# Rattus norvegicus Pwwp2a PWWP domain containing 2A

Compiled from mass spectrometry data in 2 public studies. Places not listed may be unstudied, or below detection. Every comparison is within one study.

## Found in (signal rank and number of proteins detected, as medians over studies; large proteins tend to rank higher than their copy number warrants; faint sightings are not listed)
• heart primordium [#4800 of 7200 (1 study)]
• INS-1E cells [#6100 of 10000 (1 study)]

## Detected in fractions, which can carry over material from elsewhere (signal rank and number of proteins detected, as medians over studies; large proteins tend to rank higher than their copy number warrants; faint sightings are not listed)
• INS-1E cells, nucleus [#1700 of 9300 (1 study)]

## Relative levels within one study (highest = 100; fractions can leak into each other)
• fractions of INS-1E cells: nucleus 100, whole 8, membranes 7

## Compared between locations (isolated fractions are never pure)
• Rattus norvegicus INS-1E cells | nucleus vs total lysate | 12× higher (n=3)